== Drosophila melanogaster CG10527 – Farnesoic acid O-methyl transferase domain-containing protein ==

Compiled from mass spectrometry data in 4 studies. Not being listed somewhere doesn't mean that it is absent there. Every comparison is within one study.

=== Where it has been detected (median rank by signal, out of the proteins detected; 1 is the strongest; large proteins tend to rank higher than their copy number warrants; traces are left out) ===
• whole body: no. 310 of 3100 (1 study)
• female reproductive tract: no. 260 of 1700 (1 study)
• S2R+ cells: no. 520 of 4200 (1 study)
• trachea: no. 250 of 700 (1 study)
• midgut: no. 930 of 1400 (1 study)
• male accessory gland: no. 990 of 1600 (1 study)